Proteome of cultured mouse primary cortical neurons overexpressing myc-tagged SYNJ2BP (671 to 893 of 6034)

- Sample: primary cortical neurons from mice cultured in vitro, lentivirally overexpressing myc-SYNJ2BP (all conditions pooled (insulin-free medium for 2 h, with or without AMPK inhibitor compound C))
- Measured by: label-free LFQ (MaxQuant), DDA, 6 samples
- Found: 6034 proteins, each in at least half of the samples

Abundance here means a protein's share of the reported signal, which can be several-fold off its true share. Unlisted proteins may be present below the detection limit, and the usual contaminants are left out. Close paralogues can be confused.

671. DAZ-associated protein 1 (Dazap1)  0.032%
672. Very-long-chain enoyl-CoA reductase (Tecr)  0.032%
673. Alcohol dehydrogenase class-3 (Adh5)  0.032%
674. Histone deacetylase complex subunit SAP18 (Sap18)  0.032%
675. Histone-binding protein RBBP4 (Rbbp4)  0.032%
676. Mitochondrial import inner membrane translocase subunit Tim13 (Timm13)  0.032%
677. Serine/arginine-rich splicing factor 5 (Srsf5)  0.032%
678. MICOS complex subunit Mic19 (Chchd3)  0.031%
679. 26S proteasome non-ATPase regulatory subunit 11 (Psmd11)  0.031%
680. 4-aminobutyrate aminotransferase, mitochondrial (Abat)  0.031%
681. Lactadherin (Mfge8)  0.031%
682. Death-associated protein kinase 1 (Dapk1)  0.031%
683. Actin-related protein 2/3 complex subunit 1A (Arpc1a)  0.031%
684. Ribosome-binding protein 1 (Rrbp1)  0.031%
685. CB1 cannabinoid receptor-interacting protein 1 (Cnrip1)  0.031%
686. Lysosome-associated membrane glycoprotein 2 (Lamp2)  0.031%
687. GTPase KRas (Kras)  0.031%
688. Pinin (Pnn)  0.031%
689. NADH dehydrogenase [ubiquinone] iron-sulfur protein 6, mitochondrial (Ndufs6)  0.031%
690. 26S proteasome non-ATPase regulatory subunit 1 (Psmd1)  0.031%
691. Neuronal-specific septin-3 (Septin3)  0.031%
692. Bcl-2-associated transcription factor 1 (Bclaf1)  0.031%
693. Microtubule-associated protein 4 (Map4)  0.031%
694. Succinate dehydrogenase cytochrome b560 subunit, mitochondrial (Sdhc)  0.031%
695. Small ribosomal subunit protein eS26 (Rps26)  0.031%
696. Adapter Sh3bgrl (Sh3bgrl)  0.031%
697. Homer protein homolog 1 (Homer1)  0.03%
698. 3-ketoacyl-CoA thiolase A, peroxisomal (Acaa1a)  0.03%
699. Caprin-1 (Caprin1)  0.03%
700. Ras GTPase-activating protein-binding protein 2 (G3bp2)  0.03%
701. Small nuclear ribonucleoprotein G (Snrpg)  0.03%
702. Dynamin-1-like protein (Dnm1l)  0.03%
703. Ataxin-10 (Atxn10)  0.03%
704. NADH dehydrogenase [ubiquinone] flavoprotein 1, mitochondrial (Ndufv1)  0.03%
705. Mitochondrial fission 1 protein (Fis1)  0.03%
706. NADH dehydrogenase [ubiquinone] 1 alpha subcomplex subunit 12 (Ndufa12)  0.03%
707. DnaJ homolog subfamily A member 1 (Dnaja1)  0.03%
708. Short/branched chain specific acyl-CoA dehydrogenase, mitochondrial (Acadsb)  0.03%
709. Secernin-1 (Scrn1)  0.03%
710. Actinin alpha 4 (Actn4)  0.03%
711. Electron transfer flavoprotein subunit beta (Etfb)  0.03%
712. Ubiquitin thioesterase OTUB1 (Otub1)  0.03%
713. Unconventional myosin-Va (Myo5a)  0.03%
714. SRA stem-loop-interacting RNA-binding protein, mitochondrial (Slirp)  0.029%
715. Electrogenic aspartate/glutamate antiporter SLC25A13, mitochondrial (Slc25a13)  0.029%
716. RNA-binding protein Raly (Raly)  0.029%
717. Amphiphysin (Amph)  0.029%
718. SAP domain-containing ribonucleoprotein (Sarnp)  0.029%
719. Chromobox protein homolog 5 (Cbx5)  0.029%
720. Catenin alpha-2 (Ctnna2)  0.029%
721. RNA-binding protein 12 (Rbm12)  0.029%
722. Proteasome subunit beta type-2 (Psmb2)  0.029%
723. Acyl carrier protein, mitochondrial (Ndufab1)  0.029%
724. Neural cell adhesion molecule L1 (L1cam)  0.029%
725. Very-long-chain (3R)-3-hydroxyacyl-CoA dehydratase 3 (Hacd3)  0.029%
726. Transmembrane emp24 domain-containing protein 9 (Tmed9)  0.029%
727. NADH dehydrogenase [ubiquinone] iron-sulfur protein 4, mitochondrial (Ndufs4)  0.029%
728. Src substrate cortactin (Cttn)  0.029%
729. Elongation factor 1-alpha 2 (Eef1a2)  0.029%
730. NADH dehydrogenase [ubiquinone] 1 subunit C2 (Ndufc2)  0.029%
731. SH3 domain-binding glutamic acid-rich-like protein 3 (Sh3bgrl3)  0.029%
732. Eukaryotic translation initiation factor 4 gamma 3 (Eif4g3)  0.029%
733. Thioredoxin-related transmembrane protein 4 (Tmx4)  0.029%
734. Alpha-internexin (Ina)  0.029%
735. Large ribosomal subunit protein eL38 (Rpl38)  0.028%
736. Lupus La protein homolog (Ssb)  0.028%
737. Ganglioside-induced differentiation-associated protein 1 (Gdap1)  0.028%
738. Glycerol-3-phosphate dehydrogenase, mitochondrial (Gpd2)  0.028%
739. Elongin-C (Eloc)  0.028%
740. Methyl-CpG-binding protein 2 (Mecp2)  0.028%
741. Leukocyte surface antigen CD47 (Cd47)  0.028%
742. Probable ATP-dependent RNA helicase DDX6 (Ddx6)  0.028%
743. Eukaryotic translation initiation factor 2 subunit 1 (Eif2s1)  0.028%
744. Kinesin-like protein KIF2A (Kif2a)  0.028%
745. PRA1 family protein 3 (Arl6ip5)  0.028%
746. Vesicle transport through interaction with t-SNAREs homolog 1B (Vti1b)  0.028%
747. NADH dehydrogenase [ubiquinone] 1 alpha subcomplex subunit 9, mitochondrial (Ndufa9)  0.028%
748. Large ribosomal subunit protein eL42 (Rpl36a)  0.028%
749. Carbonyl reductase [NADPH] 1 (Cbr1)  0.028%
750. NADH dehydrogenase [ubiquinone] iron-sulfur protein 2, mitochondrial (Ndufs2)  0.028%
751. 26S proteasome non-ATPase regulatory subunit 6 (Psmd6)  0.028%
752. C-terminal-binding protein 1 (Ctbp1)  0.027%
753. Cofilin-2 (Cfl2)  0.027%
754. Ras-related protein Rab-3D (Rab3d)  0.027%
755. 26S proteasome non-ATPase regulatory subunit 13 (Psmd13)  0.027%
756. Ras-related protein Rab-5A (Rab5a)  0.027%
757. Activated RNA polymerase II transcriptional coactivator p15 (Sub1)  0.027%
758. High mobility group protein B2 (Hmgb2)  0.027%
759. Septin-5 (Septin5)  0.027%
760. Trifunctional enzyme subunit alpha, mitochondrial (Hadha)  0.027%
761. OL-protocadherin isoform (Pcdh10)  0.027%
762. 116 kDa U5 small nuclear ribonucleoprotein component (Eftud2)  0.027%
763. Nucleolar protein 56 (Nop56)  0.027%
764. Serine/threonine-protein phosphatase 2A catalytic subunit alpha isoform (Ppp2ca)  0.027%
765. Isopentenyl-diphosphate Delta-isomerase 1 (Idi1)  0.027%
766. NAD(P)H-hydrate epimerase (Naxe)  0.027%
767. Catalase (Cat)  0.027%
768. Casein kinase II subunit beta (Csnk2b)  0.027%
769. AP-1 complex subunit beta-1 (Ap1b1)  0.027%
770. 26S proteasome regulatory subunit 4 (Psmc1)  0.027%
771. Protein GOLM2 (Golm2)  0.027%
772. UMP-CMP kinase (Cmpk1)  0.027%
773. Asparagine--tRNA ligase, cytoplasmic (Nars1)  0.027%
774. ATPase GET3 (Get3)  0.027%
775. NSFL1 cofactor p47 (Nsfl1c)  0.027%
776. RNA-binding protein 8A (Rbm8a)  0.027%
777. Cathepsin B (Ctsb)  0.027%
778. Neurobeachin (Nbea)  0.027%
779. Cytoplasmic dynein 1 intermediate chain 2 (Dync1i2)  0.027%
780. 5'-nucleotidase domain-containing protein 3 (Nt5dc3)  0.027%
781. Emerin (Emd)  0.027%
782. Dolichyl-diphosphooligosaccharide--protein glycosyltransferase subunit DAD1 (Dad1)  0.027%
783. 26S proteasome non-ATPase regulatory subunit 4 (Psmd4)  0.027%
784. Dynamin-2 (Dnm2)  0.027%
785. Ferritin light chain 1 (Ftl1)  0.027%
786. U5 small nuclear ribonucleoprotein 200 kDa helicase (Snrnp200)  0.027%
787. U1 small nuclear ribonucleoprotein 70 kDa (Snrnp70)  0.026%
788. Dynamin-3 (Dnm3)  0.026%
789. Protein phosphatase 3 catalytic subunit alpha (Ppp3ca)  0.026%
790. Proteasome subunit beta type-4 (Psmb4)  0.026%
791. Serine hydroxymethyltransferase, mitochondrial (Shmt2)  0.026%
792. Aldo-keto reductase family 1 member B1 (Akr1b1)  0.026%
793. Trifunctional purine biosynthetic protein adenosine-3 (Gart)  0.026%
794. Ankyrin 2, brain (Ank2)  0.026%
795. CaM kinase-like vesicle-associated protein (Camkv)  0.026%
796. Dynactin subunit 3 (Dctn3)  0.026%
797. MICOS complex subunit Mic25 (Chchd6)  0.026%
798. Peroxisomal multifunctional enzyme type 2 (Hsd17b4)  0.026%
799. Ras-related protein Rab-1B (Rab1b)  0.026%
800. Neutral amino acid transporter A (Slc1a4)  0.026%
801. Proteasome subunit alpha type-2 (Psma2)  0.026%
802. Guanine nucleotide-binding protein G(i) subunit alpha-3 (Gnai3)  0.026%
803. Glutaminase kidney isoform, mitochondrial (Gls)  0.026%
804. Spectrin beta chain (Sptbn2)  0.026%
805. Vacuolar protein sorting-associated protein 26B (Vps26b)  0.026%
806. Ras-related protein Rab-6B (Rab6b)  0.026%
807. Serine--tRNA ligase, cytoplasmic (Sars1)  0.026%
808. AP-2 complex subunit sigma (Ap2s1)  0.026%
809. MICOS complex subunit Mic26 (Apoo)  0.026%
810. V-type proton ATPase subunit F (Atp6v1f)  0.026%
811. ADP-ribosylation factor-like protein 3 (Arl3)  0.026%
812. Prefoldin subunit 2 (Pfdn2)  0.026%
813. GTPase Era, mitochondrial (Eral1)  0.026%
814. Ubiquilin-1 (Ubqln1)  0.026%
815. Endoplasmic reticulum resident protein 44 (Erp44)  0.026%
816. Transmembrane emp24 domain-containing protein 7 (Tmed7)  0.026%
817. WAS/WASL-interacting protein family member 2 (Wipf2)  0.026%
818. Aspartate--tRNA ligase, cytoplasmic (Dars1)  0.026%
819. Serine/threonine-protein phosphatase PGAM5, mitochondrial (Pgam5)  0.026%
820. CDP-diacylglycerol--inositol 3-phosphatidyltransferase (Cdipt)  0.026%
821. Chromatin target of PRMT1 protein (Chtop)  0.026%
822. Tubulin-folding cofactor B (Tbcb)  0.026%
823. Peptidyl-prolyl cis-trans isomerase D (Ppid)  0.025%
824. RuvB-like 2 (Ruvbl2)  0.025%
825. DnaJ homolog subfamily B member 11 (Dnajb11)  0.025%
826. Pyrroline-5-carboxylate reductase 2 (Pycr2)  0.025%
827. Small nuclear ribonucleoprotein-associated protein B (Snrpb/Snrpn)  0.025%
828. GRIP and coiled-coil domain-containing protein 2 (Gcc2)  0.025%
829. UV excision repair protein RAD23 homolog B (Rad23b)  0.025%
830. Transaldolase (Taldo1)  0.025%
831. ADP-ribosylation factor-like protein 8B (Arl8b)  0.025%
832. Delta-1-pyrroline-5-carboxylate synthase (Aldh18a1)  0.025%
833. Nuclear receptor coactivator 5 (Ncoa5)  0.025%
834. Serine/threonine-protein phosphatase PP1-beta catalytic subunit (Ppp1cb)  0.025%
835. Glycogen phosphorylase, brain form (Pygb)  0.025%
836. Sorting and assembly machinery component 50 homolog (Samm50)  0.025%
837. Beta-synuclein (Sncb)  0.025%
838. Calcyclin-binding protein (Cacybp)  0.025%
839. Small glutamine-rich tetratricopeptide repeat-containing protein alpha (Sgta)  0.025%
840. Bifunctional glutamate/proline--tRNA ligase (Eprs1)  0.025%
841. Mesencephalic astrocyte-derived neurotrophic factor (Manf)  0.025%
842. Chromodomain-helicase-DNA-binding protein 4 (Chd4)  0.025%
843. CAP-Gly domain-containing linker protein 1 (Clip1)  0.025%
844. Myosin-11 (Myh11)  0.025%
845. Aldo-keto reductase family 1 member A1 (Akr1a1)  0.025%
846. Abl interactor 1 (Abi1)  0.025%
847. NADH dehydrogenase [ubiquinone] 1 alpha subcomplex subunit 7 (Ndufa7)  0.025%
848. NPC1-like intracellular cholesterol transporter 1 (Npc1l1)  0.025%
849. NADH dehydrogenase [ubiquinone] iron-sulfur protein 7, mitochondrial (Ndufs7)  0.025%
850. Far upstream element-binding protein 2 (Khsrp)  0.025%
851. Ubiquitin-like FUBI-ribosomal protein eS30 fusion protein (Fau)  0.025%
852. SLIT-ROBO Rho GTPase-activating protein 2 (Srgap2)  0.025%
853. Spermidine synthase (Srm)  0.025%
854. Poly(U)-binding-splicing factor PUF60 (Puf60)  0.025%
855. Cytoplasmic FMR1-interacting protein 2 (Cyfip2)  0.025%
856. Heat shock protein 105 kDa (Hsph1)  0.025%
857. FERM, ARHGEF and pleckstrin domain-containing protein 1 (Farp1)  0.024%
858. 26S proteasome regulatory subunit 8 (Psmc5)  0.024%
859. Serpin H1 (Serpinh1)  0.024%
860. Coatomer subunit gamma-1 (Copg1)  0.024%
861. Adenylate kinase isoenzyme 1 (Ak1)  0.024%
862. Phosphatidate cytidylyltransferase 2 (Cds2)  0.024%
863. Complex I assembly factor ACAD9, mitochondrial (Acad9)  0.024%
864. Beta-centractin (Actr1b)  0.024%
865. Ragulator complex protein LAMTOR5 (Lamtor5)  0.024%
866. Importin-5 (Ipo5)  0.024%
867. Dynamin-like GTPase OPA1, mitochondrial (Opa1)  0.024%
868. DnaJ homolog subfamily A member 2 (Dnaja2)  0.024%
869. RuvB-like 1 (Ruvbl1)  0.024%
870. Glutathione S-transferase 3, mitochondrial (Mgst3)  0.024%
871. Copper transport protein ATOX1 (Atox1)  0.024%
872. Zinc finger protein 512 (Znf512)  0.024%
873. Large ribosomal subunit protein eL30 (Rpl30)  0.024%
874. Myc box-dependent-interacting protein 1 (Bin1)  0.024%
875. Translocon-associated protein subunit alpha (Ssr1)  0.024%
876. Bleomycin hydrolase (Blmh)  0.024%
877. 26S proteasome regulatory subunit 6A (Psmc3)  0.024%
878. Nucleolar protein 58 (Nop58)  0.024%
879. Thyroid hormone receptor-associated protein 3 (Thrap3)  0.024%
880. Neurocalcin-delta (Ncald)  0.024%
881. Glutaredoxin-related protein 5, mitochondrial (Glrx5)  0.024%
882. Calcium-binding protein 39 (Cab39)  0.024%
883. RNA-binding protein 39 (Rbm39)  0.024%
884. NADH dehydrogenase [ubiquinone] 1 beta subcomplex subunit 1 (Ndufb1)  0.024%
885. DnaJ homolog subfamily C member 10 (Dnajc10)  0.024%
886. S-phase kinase-associated protein 1 (Skp1)  0.024%
887. Eukaryotic translation initiation factor 3 subunit A (Eif3a)  0.024%
888. Prefoldin subunit 5 (Pfdn5)  0.024%
889. Proteasome subunit alpha type-4 (Psma4)  0.024%
890. Proteasome subunit beta type-5 (Psmb5)  0.024%
891. E3 ubiquitin-protein ligase TRIM32 (Trim32)  0.024%
892. High mobility group protein B3 (Hmgb3)  0.024%
893. 3-mercaptopyruvate sulfurtransferase (Mpst)  0.023%